Liver central carbon metabolites in wild-type mice after repeated TCDD dosing

Young male C57BL/6N mice were gavaged with 30 µg/kg of the dioxin TCDD or with sesame oil every four days for 28 days. TCDD activates the aryl hydrocarbon receptor, which induces xenobiotic-metabolizing enzymes and reprograms hepatic glucose metabolism, in part by inducing the PKM2 isoform of pyruvate kinase. Liver extracts were profiled for glycolytic, TCA cycle, pentose phosphate and amino acid metabolites.

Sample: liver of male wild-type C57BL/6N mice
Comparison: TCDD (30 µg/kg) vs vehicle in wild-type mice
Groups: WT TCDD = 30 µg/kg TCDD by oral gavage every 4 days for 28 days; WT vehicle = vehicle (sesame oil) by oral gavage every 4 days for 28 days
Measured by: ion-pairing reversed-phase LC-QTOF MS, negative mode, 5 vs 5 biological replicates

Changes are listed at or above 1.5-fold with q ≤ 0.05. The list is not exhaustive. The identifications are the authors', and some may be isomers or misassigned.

Of 25 compounds compared, 5 were higher and 1 lower in “WT TCDD” than in “WT vehicle”.

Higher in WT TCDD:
Dihydroxyacetone phosphate | 5.9×, 5/5 agree, q=8e-05
Serine | 2.3×, 5/5 agree, q=0.004
Glycine | 2.2×, 5/5 agree, q=0.004
Glutamic acid | 1.9×, 5/5 agree, q=0.0002
2-Oxoglutaric acid | 1.6×, 5/5 agree, q=0.002

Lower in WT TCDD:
Phosphoenolpyruvic acid | 1.8×, 5/5 agree, q=0.004

Dihydroxyacetone phosphate rises most, while phosphoenolpyruvate falls, which points to altered flux through lower glycolysis. Serine and glycine increase together, consistent with diversion of glycolytic carbon into serine synthesis. Glutamate and 2-oxoglutarate also go up.